## Saccharomyces cerevisiae Ribosome-recycling factor, mitochondrial (RRF1) [P38771]

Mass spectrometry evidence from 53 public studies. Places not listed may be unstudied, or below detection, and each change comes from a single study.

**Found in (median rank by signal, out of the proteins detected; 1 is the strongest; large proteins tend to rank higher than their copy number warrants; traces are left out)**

cultured cells; no. 1400 of 3700 (43 studies, middle half 1000 to 2000)
colonies; no. 1700 of 2500 (1 study)
meiotic cells; no. 1800 of 2600 (1 study)

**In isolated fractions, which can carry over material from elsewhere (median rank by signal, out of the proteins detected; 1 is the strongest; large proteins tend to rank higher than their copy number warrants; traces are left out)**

cultured cells, mitochondria; no. 370 of 2600 (7 studies, 230 to 660)
cultured cells, vacuoles; no. 400 of 2100 (1 study)
cultured cells, 3,000 g pellet; no. 1100 of 3900 (1 study)

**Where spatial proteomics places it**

mitochondrion; yeast cells

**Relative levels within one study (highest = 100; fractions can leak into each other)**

fractions of cultured cells: crude membranes 100, whole 51, carbonate-washed membranes 24, ER membranes, Rtn1 immunoisolation 10
fractions of cultured cells: 3,000 g pellet 100, 1,000 g pellet 84, 6,000 g pellet 25

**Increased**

rpn4 deletion vs wild type, both untreated, in wild-type Saccharomyces cerevisiae cells grown in SCD medium: 1.6-fold (n=4)
ethanol vs glucose as carbon source, wild type, in Saccharomyces cerevisiae cells: 2.4-fold (n=4)

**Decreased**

nitrogen limitation (C/N 30) vs carbon limitation, in Saccharomyces cerevisiae chemostat cultures at dilution rate 0.2 per hour: 1.4-fold (n=2)
nitrogen limitation (C/N 50) vs carbon limitation, in Saccharomyces cerevisiae chemostat cultures at dilution rate 0.2 per hour: 1.8-fold (n=2)
nitrogen limitation (C/N 115) vs carbon limitation, in Saccharomyces cerevisiae chemostat cultures at dilution rate 0.2 per hour: 2-fold (n=2)
2 h recovery vs YPE growth, wild type, in Saccharomyces cerevisiae cells: 1.7-fold (n=3)
10 h vs 0 h in sporulation medium, in diploid SK1 budding yeast cells: 1.6-fold (n=3)
spe1 deletion vs wild type, both under 6 h nitrogen starvation, in Saccharomyces cerevisiae BY4741 yeast cells: 2.1-fold (n=4)